**Nitrogen- and sulfur-containing compatible solutes in the sea-ice diatom Nitzschia lecointei**

Nitzschia lecointei is a comparatively large Antarctic sea-ice diatom. Axenic cultures were grown at -1 °C and salinity 31 and harvested in exponential growth. A targeted HILIC LC-MS panel in positive ion mode measured betaines, DMSP and free amino acids. DMSP (dimethylsulfoniopropionate) is a sulfur osmolyte and cryoprotectant and is the precursor of the climate-active gas dimethyl sulfide.

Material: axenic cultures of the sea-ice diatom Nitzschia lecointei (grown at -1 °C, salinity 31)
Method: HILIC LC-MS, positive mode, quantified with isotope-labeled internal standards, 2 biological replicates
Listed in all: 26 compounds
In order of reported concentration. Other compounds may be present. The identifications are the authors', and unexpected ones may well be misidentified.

Dimethylsulfoniopropionate
Proline
Glutamic acid
Glucosylglycerol
Aspartic acid
Arginine
Betaine
Glutamine
Alanine
Betonicine
Choline
Serine
Asparagine
Threonine
Homoserine
S-Adenosylmethionine
Glycine
Histidine
Carnitine
Sarcosine
trans-4-Hydroxyproline
N6-Acetyllysine
Trigonelline
Stachydrine
Ectoine
Hydroxyectoine

DMSP ranks first, ahead of proline and glutamate, and glucosylglycerol and glycine betaine are also prominent. Homarine is not among the listed molecules.